Synaptonemal complex protein 2-like (Sycp2l), Mus musculus

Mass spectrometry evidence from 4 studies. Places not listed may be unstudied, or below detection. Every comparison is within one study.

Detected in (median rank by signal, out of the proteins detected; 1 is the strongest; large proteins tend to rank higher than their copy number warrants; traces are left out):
- MII oocytes [#2500 of 5200 (2 studies, 2400 to 2600)]
- late 2-cell embryo [#2900 of 5200 (2 studies, 2600 to 3100)]
- late 1-cell embryo [#3100 of 5200 (2 studies, 2900 to 3200)]
- mini-oocytes [#3600 of 6000 (1 study)]

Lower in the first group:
- oocytes isolated from mouse ovaries; postnatal day 15 vs day 10: 2x (n=6)